Pcsk1, Neuroendocrine convertase 1, Rattus norvegicus

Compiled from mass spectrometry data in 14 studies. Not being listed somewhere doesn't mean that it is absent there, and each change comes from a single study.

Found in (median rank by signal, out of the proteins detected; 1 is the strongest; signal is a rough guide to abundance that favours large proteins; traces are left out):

- prefrontal cortex: no. 25 of 64 (1 study)
- neurointermediate lobe of pituitary: no. 320 of 7400 (2 studies, 260 to 370)
- amygdala: no. 45 of 76 (1 study)
- hypothalamus: no. 47 of 77 (1 study)
- INS-1 cells: no. 430 of 5000 (1 study)
- INS-1E cells: no. 1100 of 10000 (1 study)
- INS-1 832/13 cells: no. 1100 of 3200 (1 study)
- lateral septum: no. 2100 of 3800 (1 study)
- frontal cortex: no. 2900 of 6700 (1 study)
- spinal cord: no. 3400 of 5500 (2 studies, 3300 to 3500)
- nucleus accumbens: no. 3200 of 4600 (3 studies, 29 to 5000)
- hippocampus: no. 4400 of 8500 (2 studies, 4000 to 4700)

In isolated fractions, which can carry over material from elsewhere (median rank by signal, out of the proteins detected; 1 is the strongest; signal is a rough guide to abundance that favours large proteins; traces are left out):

- INS-1E cells, membranes: no. 690 of 9300 (1 study)
- INS-1E cells, nucleus: no. 1200 of 9300 (1 study)

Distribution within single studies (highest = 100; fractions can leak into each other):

- fractions of INS-1E cells: membranes 100, nucleus 67, whole 59, cytoplasm 6

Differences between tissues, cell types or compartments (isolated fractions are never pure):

- Rattus norvegicus INS-1E cells; cytoplasm vs total lysate: 11× lower (n=3)